**Arabidopsis thaliana At4g38225 (Glycerol kinase) [AT4G38225]**

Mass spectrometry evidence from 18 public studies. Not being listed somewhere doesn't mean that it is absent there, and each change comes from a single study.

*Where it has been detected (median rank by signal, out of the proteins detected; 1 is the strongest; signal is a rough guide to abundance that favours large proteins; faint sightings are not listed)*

rosette [rank 1000 of 2000 (2 studies, 640 to 1400)]
seedling [rank 2000 of 5500 (4 studies, 1500 to 2600)]
leaf [rank 1600 of 3100 (3 studies, 1200 to 1700)]
shoot [rank 2100 of 5000 (2 studies, 2000 to 2300)]
leaf epidermis [rank 2000 of 3700 (1 study)]
leaf epidermis (Arabidopsis thaliana with Fusarium graminearum) [rank 2000 of 3600 (1 study)]
whole plant [rank 3100 of 4600 (5 studies, 2500 to 5500)]
seed [rank 4900 of 7800 (1 study)]

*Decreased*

leaves of 28-day-old Arabidopsis thaliana plants; pNHP1 line vs wild type: 1.6× (n=3)
leaves of 28-day-old Arabidopsis thaliana plants; pNHP2 line vs wild type: 1.7× (n=3)
Arabidopsis thaliana Col-0 plants; nitrogen starvation vs control with nitrogen: 14× (n=4)
Arabidopsis thaliana plants; nitrogen starvation vs control with nitrogen, in atg7 knockout: 2.6× (n=4)
Arabidopsis thaliana plants; nitrogen starvation vs control with nitrogen, in atg8 nine-gene mutant: 3.8× (n=4)